== DPM3 (Dolichol-phosphate mannosyltransferase subunit 3) in Sus scrofa [A0A4X1VV08] ==

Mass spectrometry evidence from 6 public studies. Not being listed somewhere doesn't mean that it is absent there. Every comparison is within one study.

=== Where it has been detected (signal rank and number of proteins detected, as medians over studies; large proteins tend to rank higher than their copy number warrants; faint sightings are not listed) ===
* pancreatic ductal organoids [#1600 of 8300 (1 study)]
* pancreas [#1600 of 6500 (2 studies, 1400 to 1800)]
* pituitary gland [#1900 of 6400 (1 study)]
* granulosa cells [#1800 of 3100 (1 study)]
* lung [#4000 of 6100 (1 study)]